# Glycylglycine

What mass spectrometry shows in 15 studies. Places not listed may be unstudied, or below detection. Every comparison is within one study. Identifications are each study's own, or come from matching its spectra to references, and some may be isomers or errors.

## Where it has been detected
lung (Mus musculus)	2 studies
liver (Mus musculus)	2 studies
scalp (Homo sapiens)	1 study
peripheral blood mononuclear cells (Homo sapiens)	1 study
tumor-associated myeloid cells (Homo sapiens)	1 study
skin-derived cells (Homo sapiens)	1 study
lymphoblastoid cells (Homo sapiens)	1 study
lung tumor (Homo sapiens)	1 study
cecal contents (Mus musculus with Anaerostipes sp.)	1 study
blood serum (Mus musculus)	1 study
intestinal epithelial cells (Mus musculus)	1 study
kidney epithelial cells (Mus musculus)	1 study
heart (Mus musculus)	1 study
kidney (Mus musculus)	1 study
tumor-associated myeloid cells (Mus musculus)	1 study
T cells (Mus musculus)	1 study
hippocampus (Rattus norvegicus)	1 study
cerebral cortex (Rattus norvegicus)	1 study

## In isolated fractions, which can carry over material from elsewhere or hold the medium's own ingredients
heart interstitial fluid, interstitial fluid (Mus musculus)	1 study
kidney interstitial fluid, interstitial fluid (Mus musculus)	1 study
liver interstitial fluid, interstitial fluid (Mus musculus)	1 study
lung interstitial fluid, interstitial fluid (Mus musculus)	1 study

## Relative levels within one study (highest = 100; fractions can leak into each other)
Mus musculus: liver 100, kidney 43, heart 34, lung 23
Mus musculus: liver interstitial fluid interstitial fluid 100, kidney interstitial fluid interstitial fluid 34, heart interstitial fluid interstitial fluid 11, lung interstitial fluid interstitial fluid 11

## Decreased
radiation plus nanoparticle therapy vs radiation alone — Gr1-positive tumor-associated myeloid cells isolated by magnetic beads from brain tumors of glioma-bearing mice — quantified only in radiation only (n=3)

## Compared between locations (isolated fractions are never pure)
kidney vs heart interstitial fluid — Mus musculus interstitial fluid — 2.4× higher (n=8)
liver vs heart — Mus musculus — 2.3× higher (n=8)
liver vs heart interstitial fluid — Mus musculus interstitial fluid — 5.5× higher (n=8)